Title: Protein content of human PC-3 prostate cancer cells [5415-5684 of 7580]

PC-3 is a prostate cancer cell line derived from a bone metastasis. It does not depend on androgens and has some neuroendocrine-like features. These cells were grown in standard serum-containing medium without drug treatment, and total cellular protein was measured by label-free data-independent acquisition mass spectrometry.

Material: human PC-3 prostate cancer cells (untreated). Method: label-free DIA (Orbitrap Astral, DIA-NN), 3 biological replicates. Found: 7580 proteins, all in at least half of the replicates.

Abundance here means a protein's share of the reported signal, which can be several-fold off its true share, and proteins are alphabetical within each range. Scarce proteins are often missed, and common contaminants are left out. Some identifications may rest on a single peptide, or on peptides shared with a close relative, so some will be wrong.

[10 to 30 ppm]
• Mitochondrial potassium channel ATP-binding subunit (ABCB8) [Q9NUT2]
• Acyl-CoA dehydrogenase family member 10 (ACAD10) [Q6JQN1]
• Acyl-CoA-binding domain-containing protein 5 (ACBD5) [Q5T8D3]
• Acylphosphatase-2 (ACYP2) [P14621]
• Activity-dependent neuroprotector homeobox protein 2 (ADNP2) [Q6IQ32]
• N(4)-(beta-N-acetylglucosaminyl)-L-asparaginase (AGA) [P20933]
• Androgen-induced gene 1 protein (AIG1) [Q9NVV5]
• 5-aminolevulinate synthase, non-specific, mitochondrial (ALAS1) [P13196]
• Alpha-ketoglutarate-dependent dioxygenase alkB homolog 4 (ALKBH4) [Q9NXW9]
• Nuclear protein AMMECR1 (AMMECR1/AMMECR1L) [Q9Y4X0]
• Anaphase-promoting complex subunit 10 (ANAPC10) [Q9UM13]
• Mineralization regulator ANKH (ANKH) [Q9HCJ1]
• Ankyrin repeat domain-containing protein 16 (ANKRD16) [Q6P6B7]
• Serine/threonine-protein phosphatase 6 regulatory ankyrin repeat subunit C (ANKRD52) [Q8NB46]
• Amyloid-beta A4 precursor protein-binding family A member 2 (APBA2) [Q99767]
• Aprataxin (APTX) [Q7Z2E3]
• Rho GTPase-activating protein 18 (ARHGAP18) [Q8N392]
• Aryl hydrocarbon receptor nuclear translocator (ARNT) [P27540]
• Arrestin-C (ARR3) [P36575]
• Arrestin domain-containing protein 1 (ARRDC1) [Q8N5I2]
• Acid ceramidase (ASAH1) [Q13510]
• Arf-GAP with SH3 domain, ANK repeat and PH domain-containing protein 2 (ASAP2) [O43150]
• Abnormal spindle-like microcephaly-associated protein (ASPM) [Q8IZT6]
• ATPase family AAA domain-containing protein 2 (ATAD2) [Q6PL18]
• Cyclic AMP-dependent transcription factor ATF-2 (ATF2) [P15336]
• Probable phospholipid-transporting ATPase IIB (ATP9B) [O43861]
• ATP synthase mitochondrial F1 complex assembly factor 2 (ATPAF2) [Q8N5M1]
• Aurora kinase B (AURKB) [Q96GD4]
• Beta-1,3-galactosyltransferase 6 (B3GALT6) [Q96L58]
• BCL-6 corepressor (BCOR) [Q6W2J9]
• BEN domain-containing protein 3 (BEND3) [Q5T5X7]
• Biogenesis of lysosome-related organelles complex 1 subunit 5 (BLOC1S5) [Q8TDH9]
• BolA-like protein 1 (BOLA1) [Q9Y3E2]
• UPF0688 protein C1orf174 (C1orf174) [Q8IYL3]
• Coiled-coil domain-containing protein 66 (CCDC66) [A2RUB6]
• Serine/threonine-protein kinase MRCK alpha (CDC42BPA) [Q5VT25]
• Borealin (CDCA8) [Q53HL2]
• Cyclin-dependent kinase 16 (CDK16) [Q00536]
• Centromere protein S (CENPS) [Q8N2Z9]
• Centrosomal protein of 170 kDa protein B (CEP170B) [Q9Y4F5]
• Cytosolic iron-sulfur assembly component 3 (CIAO3/NARF) [Q9H6Q4]
• Cyclin-dependent kinase 2-interacting protein (CINP) [Q9BW66]
• Conserved oligomeric Golgi complex subunit 8 (COG8) [Q96MW5]
• COMM domain-containing protein 10 (COMMD10) [Q9Y6G5]
• Cytokine receptor-like factor 3 (CRLF3) [Q8IUI8]
• Peroxisomal carnitine O-octanoyltransferase (CROT) [Q9UKG9]
• Catenin delta 1 (CTNND1) [A0A669KB62]
• CWF19-like protein 2 (CWF19L2) [Q2TBE0]
• Cytochrome P450 2U1 (CYP2U1) [Q7Z449]
• DENN domain-containing protein 10 (DENND10/DENND10P1) [Q8TCE6]
• Probable ATP-dependent RNA helicase DHX40 (DHX40) [Q8IX18]
• Divergent protein kinase domain 2A (DIPK2A) [Q8NDZ4]
• Uncharacterized protein DKFZp686N0152 (DKFZp686N0152) [Q5HYG5]
• Uncharacterized protein DKFZp686P17171 (DKFZp686P17171) [Q63HR1]
• Disks large-associated protein 5 (DLGAP5) [Q15398]
• DNL-type zinc finger protein (DNLZ) [Q5SXM8]
• Dynamin-binding protein (DNMBP) [Q6XZF7]
• Diphthine--ammonia ligase (DPH6) [Q7L8W6]
• Denticleless protein homolog (DTL) [Q9NZJ0]
• Elongator complex protein 6 (ELP6) [Q0PNE2]
• Nucleoside diphosphate phosphatase ENTPD5 (ENTPD5) [O75356]
• Ephrin type-A receptor 8 (EPHA8/EPHA5/EPHB4) [P29322]
• DNA excision repair protein ERCC-5 (ERCC5) [P28715]
• Splicing factor ESS-2 homolog (ESS2) [Q96DF8]
• Exostosin-2 (EXT2) [Q93063]
• Histone-lysine N-methyltransferase EZH2 (EZH2) [Q15910]
• Protein FAM118B (FAM118B) [Q9BPY3]
• Protein FAM216A (FAM216A) [Q8WUB2]
• Protein FAM98C (FAM98C) [Q17RN3]
• Fanconi anemia group D2 protein (FANCD2) [Q9BXW9]
• F-box only protein 4 (FBXO4) [Q9UKT5]
• Fos-related antigen 2 (FOSL2) [P15408]
• Frizzled-6 (FZD6) [O60353]
• Frizzled-7 (FZD7/FZD2) [O75084]
• Polypeptide N-acetylgalactosaminyltransferase 10 (GALNT10) [Q86SR1]
• Polypeptide N-acetylgalactosaminyltransferase 4 (GALNT4) [Q8N4A0]
• Beta-galactosidase-1-like protein 2 (GLB1L2/GLB1L3) [Q8IW92]
• Glucocorticoid modulatory element-binding protein 1 (GMEB1) [Q9Y692]
• Glutamate receptor 1 (GRIA1) [P42261]
• General transcription factor IIH subunit 3 (GTF2H3) [Q13889]
• PTB domain-containing engulfment adapter protein 1 (GULP1) [Q9UBP9]
• GDH/6PGL endoplasmic bifunctional protein (H6PD) [O95479]
• Intracellular hyaluronan-binding protein 4 (HABP4) [Q5JVS0]
• HAUS augmin-like complex subunit 3 (HAUS3) [Q68CZ6]
• Histone deacetylase 5 (HDAC5) [Q9UQL6]
• 3'-5' exoribonuclease HELZ2 (HELZ2) [Q9BYK8]
• Methyltransferase HEMK2 (HEMK2) [Q9Y5N5]
• HIRA-interacting protein 3 (HIRIP3) [Q9BW71]
• High mobility group protein HMGI-C (HMGA2) [P52926]
• Non-histone chromosomal protein HMG-17 (HMGN2) [P05204]
• High mobility group nucleosome binding domain 5 (HMGN5) [Q5JSK9]
• Protein Hook homolog 2 (HOOK2) [Q96ED9]
• BLOC-2 complex member HPS3 (HPS3) [Q969F9]
• Inositol monophosphatase 2 (IMPA2) [O14732]
• INO80 complex subunit C (INO80C) [Q6PI98]
• INO80 complex subunit E (INO80E) [Q8NBZ0]
• Inositol polyphosphate 1-phosphatase (INPP1) [P49441]
• Insulin receptor substrate 1 (IRS1) [P35568]
• Integral membrane protein 2B (ITM2B) [Q9Y287]
• Inositol-trisphosphate 3-kinase B (ITPKB) [P27987]
• E3 ubiquitin-protein ligase Jade-2 (JADE2) [Q9NQC1]
• KAT8 regulatory NSL complex subunit 1 (KANSL1) [Q7Z3B3]
• Lysine-specific demethylase 3A (KDM3A) [Q9Y4C1]
• Sickle tail protein homolog (KIAA1217) [Q5T5P2]
• Kinase D-interacting substrate of 220 kDa (KIDINS220) [Q9ULH0]
• Kinesin-like protein KIF1B (KIF1B) [O60333]
• Kinesin-like protein KIF22 (KIF22) [Q14807]
• Lethal(3)malignant brain tumor-like protein 3 (L3MBTL3) [Q96JM7]
• Galectin-3-binding protein (LGALS3BP) [Q08380]
• Leucine-rich repeat-containing G-protein coupled receptor 5 (LGR5) [O75473]
• Protein lin-7 homolog A (LIN7A/LIN7B) [O14910]
• Low-density lipoprotein receptor-related protein 8 (LRP8) [Q14114]
• Macrophage immunometabolism regulator (MACIR) [Q96GV9]
• Protein MANBAL (MANBAL) [Q9NQG1]
• MAP kinase-activated protein kinase 2 (MAPKAPK2) [P49137]
• Myoglobin (MB) [P02144]
• MAPK regulated corepressor interacting protein 2 (MCRIP2) [Q9BUT9]
• Mediator of RNA polymerase II transcription subunit 11 (MED11) [Q9P086]
• Mediator of RNA polymerase II transcription subunit 22 (MED22) [Q15528]
• Mediator of RNA polymerase II transcription subunit 25 (MED25/PTOV1) [Q71SY5]
• Mediator of RNA polymerase II transcription subunit 26 (MED26) [O95402]
• Microphthalmia-associated transcription factor (MITF) [O75030]
• KI67 Antigen (MKI67) [Q70L73]
• Melanophilin (MLPH) [Q9BV36]
• MOB kinase activator 3B (MOB3B/MOB3A) [Q86TA1]
• 55 kDa erythrocyte membrane protein (MPP1) [Q00013]
• rRNA methyltransferase 1, mitochondrial (MRM1) [Q6IN84]
• Male-specific lethal 1 homolog (MSL1) [Q68DK7]
• Methylsterol monooxygenase 1 (MSMO1) [Q15800]
• Methionyl-tRNA formyltransferase, mitochondrial (MTFMT) [Q96DP5]
• Phosphatidylinositol-3,5-bisphosphate 3-phosphatase MTMR6 (MTMR6) [Q9Y217]
• Myotubularin-related protein 9 (MTMR9) [Q96QG7]
• Mitochondrial transcription rescue factor 1 (MTRES1) [Q9P0P8]
• Myosin IB (MYO1B) [C9K0I9]
• Nucleus accumbens-associated protein 2 (NACC2) [Q96BF6]
• Glutamine-dependent NAD(+) synthetase (NADSYN1) [Q6IA69]
• Alpha-N-acetylgalactosaminidase (NAGA) [P17050]
• N-acetylglucosamine-1-phosphodiester alpha-N-acetylglucosaminidase (NAGPA) [Q9UK23]
• N-acylneuraminate-9-phosphatase (NANP) [Q8TBE9]
• Nck-associated protein 5-like (NCKAP5L) [Q9HCH0]
• NCK-interacting protein with SH3 domain (NCKIPSD) [Q9NZQ3]
• NADH dehydrogenase [ubiquinone] 1 alpha subcomplex subunit 11 (NDUFA11) [Q86Y39]
• NF-kappa-B inhibitor beta (NFKBIB) [Q15653]
• Transcriptional repressor NF-X1 (NFX1) [Q12986]
• Actin remodeling regulator NHS (NHS) [Q6T4R5]
• Nischarin (NISCH) [Q9Y2I1]
• Nucleolar protein 12 (NOL12) [Q9UGY1]
• Histone-lysine N-methyltransferase, H3 lysine-36 specific (NSD1) [Q96L73]
• Nuclear speckle splicing regulatory protein 1 (NSRP1) [Q9H0G5]
• 7-methylguanosine phosphate-specific 5'-nucleotidase (NT5C3B) [Q969T7]
• Cytosolic Fe-S cluster assembly factor NUBP1 (NUBP1) [P53384]
• Nucleoporin NUP42 (NUP42) [O15504]
• 2-oxoglutarate and iron-dependent oxygenase domain-containing protein 3 (OGFOD3) [Q6PK18]
• OTU domain-containing protein 5 (OTUD5) [Q96G74]
• PAXIP1-associated glutamate-rich protein 1 (PAGR1) [Q9BTK6]
• Polyadenylate-binding protein-interacting protein 2B (PAIP2B) [Q9ULR5]
• Protein PALS1 (PALS1) [Q8N3R9]
• Polycomb group RING finger protein 6 (PCGF6) [Q9BYE7]
• mRNA (2'-O-methyladenosine-N(6)-)-methyltransferase (PCIF1) [Q9H4Z3]
• [Pyruvate dehydrogenase [acetyl-transferring]]-phosphatase 2, mitochondrial (PDP2) [Q9P2J9]
• CDP-diacylglycerol--glycerol-3-phosphate 3-phosphatidyltransferase, mitochondrial (PGS1) [Q32NB8]
• Polyhomeotic-like protein 3 (PHC3) [Q8NDX5]
• Phosphatidylinositol 4,5-bisphosphate 3-kinase catalytic subunit alpha isoform (PIK3CA) [P42336]
• Phosphatidylinositol 3-kinase regulatory subunit gamma (PIK3R3) [Q92569]
• Cytoplasmic phosphatidylinositol transfer protein 1 (PITPNC1) [Q9UKF7]
• cAMP-dependent protein kinase inhibitor alpha (PKIA) [P61925]
• Plakophilin-4 (PKP4) [Q99569]
• Cytosolic phospholipase A2 (PLA2G4A) [P47712]
• Pleckstrin homology domain-containing family A member 1 (PLEKHA1) [Q9HB21]
• Peroxisome proliferator-activated receptor gamma (PPARG) [P37231]
• Inositol hexakisphosphate and diphosphoinositol-pentakisphosphate kinase (PPIP5K2) [A0A8V8TMN4]
• Protein phosphatase 1 regulatory subunit 21 (PPP1R21) [Q6ZMI0]
• Protein regulator of cytokinesis 1 (PRC1) [O43663]
• PRELI domain-containing protein 1, mitochondrial (PRELID1) [Q9Y255]
• PRELI domain containing protein 3B (PRELID3B) [Q9Y3B1]
• Protein tyrosine phosphatase domain-containing protein 1 (PTPDC1) [A2A3K4]
• Phosphatidylglycerophosphatase and protein-tyrosine phosphatase 1 (PTPMT1) [Q8WUK0]
• Receptor-type tyrosine-protein phosphatase kappa (PTPRK) [E9PGC5]
• Carnitine O-palmitoyltransferase 2, mitochondrial (Q53G79)
• Glutaminyl-peptide cyclotransferase-like protein (QPCTL) [Q9NXS2]
• DNA-binding protein RFX5 (RFX5) [P48382]
• Regulator of G-protein signaling 18 (RGS18) [Q9NS28]
• Rhophilin-2 (RHPN2/RHPN2P1) [Q8IUC4]
• Serine/threonine-protein kinase RIO3 (RIOK3) [O14730]
• Required for meiotic nuclear division protein 1 homolog (RMND1) [Q9NWS8]
• E3 ubiquitin-protein ligase RNF126 (RNF126) [Q9BV68]
• E3 ubiquitin-protein ligase RNF13 (RNF13) [O43567]
• Ribosomal protein S6 kinase alpha-4 (RPS6KA4) [O75676]
• Pseudouridylate synthase RPUSD4, mitochondrial (RPUSD4) [Q96CM3]
• RNA polymerase I-specific transcription initiation factor RRN3 (RRN3) [Q9NYV6]
• Radical S-adenosyl methionine domain-containing protein 1, mitochondrial (RSAD1) [Q9HA92]
• Protein salvador homolog 1 (SAV1) [Q9H4B6]
• SR-related and CTD-associated factor 4 (SCAF4) [O95104]
• Protein SCAI (SCAI) [Q8N9R8]
• Sodium channel protein type 11 subunit alpha (SCN11A) [Q9UI33]
• Epimerase family protein SDR39U1 (SDR39U1) [Q9NRG7]
• SHC SH2 domain-binding protein 1 (SHCBP1) [Q8NEM2]
• Paired amphipathic helix protein Sin3b (SIN3B) [O75182]
• NAD-dependent protein deacylase sirtuin-6 (SIRT6) [Q8N6T7]
• Long-chain fatty acid transport protein 1 (SLC27A1) [Q6PCB7]
• Zinc transporter 6 (SLC30A6) [Q6NXT4]
• Solute carrier family 35 member F2 (SLC35F2) [Q8IXU6]
• Sodium-coupled neutral amino acid symporter 2 (SLC38A2) [Q96QD8]
• 4F2 cell-surface antigen heavy chain (SLC3A2) [F5H867]
• Sodium- and chloride-dependent creatine transporter 1 (SLC6A8) [P48029]
• Cystine/glutamate transporter (SLC7A11) [Q9UPY5]
• Sodium/hydrogen exchanger 6 (SLC9A6) [Q92581]
• Mothers against decapentaplegic homolog 3 (SMAD3) [P84022]
• SWI/SNF-related matrix-associated actin-dependent regulator of chromatin subfamily A containing DEAD/H box 1 (SMARCAD1) [Q9H4L7]
• Smad nuclear-interacting protein 1 (SNIP1) [Q8TAD8]
• Beta-galactoside alpha-2,6-sialyltransferase 1 (ST6GAL1) [P15907]
• Staufen double-stranded RNA binding protein 1 (STAU1) [Q5JW28]
• Starch-binding domain-containing protein 1 (STBD1) [O95210]
• Supervillin (SVIL) [O95425]
• Synemin (SYNM) [O15061]
• Transforming acidic coiled-coil-containing protein 3 (TACC3) [Q9Y6A5]
• Transcription initiation factor TFIID subunit 1 (TAF1/TAF1L) [P21675]
• Transcription initiation factor TFIID subunit 5 (TAF5) [Q15542]
• RISC-loading complex subunit TARBP2 (TARBP2) [Q15633]
• Deoxyribonuclease TATDN3 (TATDN3) [Q17R31]
• Thromboxane-A synthase (TBXAS1) [P24557]
• Tyrosyl-DNA phosphodiesterase 1 (TDP1) [Q9NUW8]
• Tudor domain-containing protein 3 (TDRD3) [Q9H7E2]
• Testis-expressed protein 30 (TEX30) [Q5JUR7]
• Homeobox protein TGIF1 (TGIF1/TGIF2) [Q15583]
• tRNA (32-2'-O)-methyltransferase regulator THADA (THADA) [Q6YHU6]
• 52 kDa repressor of the inhibitor of the protein kinase (THAP12) [O43422]
• Metalloproteinase inhibitor 2 (TIMP2) [P16035]
• Transmembrane protein 222 (TMEM222) [Q9H0R3]
• Transmembrane protein 254 (TMEM254) [Q8TBM7]
• Trinucleotide repeat-containing gene 18 protein (TNRC18) [O15417]
• Target of Myb1 membrane trafficking protein (TOM1) [O60784]
• TOX high mobility group box family member 2 (TOX2) [Q96NM4]
• TNF receptor-associated factor 2 (TRAF2) [Q12933]
• Trafficking protein particle complex subunit 2 (TRAPPC2/TRAPPC2B) [P0DI81]
• Zinc finger protein RFP (TRIM27) [P14373]
• Triple functional domain protein (TRIO) [O75962]
• tRNA (uracil-5-)-methyltransferase homolog A (TRMT2A) [Q8IZ69]
• tRNA-splicing endonuclease subunit Sen15 (TSEN15) [Q8WW01]
• Tetraspanin-15 (TSPAN15) [O95858]
• Tetratricopeptide repeat protein 21A (TTC21A) [Q8NDW8]
• Transcription termination factor 2 (TTF2) [Q9UNY4]
• Alpha-tocopherol transfer protein-like (TTPAL) [Q9BTX7]
• Gamma-tubulin complex component 6 (TUBGCP6) [Q96RT7]
• Twinkle mtDNA helicase (TWNK) [Q96RR1]
• Twisted gastrulation protein homolog 1 (TWSG1) [Q9GZX9]
• Thioredoxin domain-containing protein 15 (TXNDC15) [Q96J42]
• Ufm1-specific protease 2 (UFSP2) [Q9NUQ7]
• Uridine phosphorylase 1 (UPP1) [Q16831]
• Ubiquitin carboxyl-terminal hydrolase 25 (USP25) [Q9UHP3]
• USP6 N-terminal-like protein (USP6NL) [Q92738]
• Vacuolar protein sorting-associated protein 41 homolog (VPS41) [P49754]
• Serine/threonine-protein kinase VRK3 (VRK3) [Q8IV63]
• WW domain-binding protein 4 (WBP4) [O75554]
• WD repeat-containing protein 91 (WDR91) [A4D1P6]
• YY1-associated protein 1 (YY1AP1/GON4L) [Q9H869]
• Zinc finger BED domain-containing protein 5 (ZBED5) [Q49AG3]
• Zinc finger and BTB domain-containing protein 10 (ZBTB10) [Q96DT7]
• Zinc finger CCCH domain-containing protein 7A (ZC3H7A) [Q8IWR0]
• Zinc finger CCHC domain-containing protein 3 (ZCCHC3) [Q9NUD5]
• Zinc finger protein with KRAB and SCAN domains 1 (ZKSCAN1) [P17029]
• Zinc finger protein 121 (ZNF121) [P58317]
• Zinc finger protein 143 (ZNF143) [P52747]
• Zinc finger protein 148 (ZNF148) [Q9UQR1]
• Zinc finger protein 280C (ZNF280C) [Q8ND82]
• Zinc finger protein 318 (ZNF318) [Q5VUA4]
• Zinc finger protein 428 (ZNF428) [Q96B54]
• Zinc finger protein 444 (ZNF444) [Q8N0Y2]
• Zinc finger protein 609 (ZNF609) [O15014]
• Zinc finger protein 800 (ZNF800) [Q2TB10]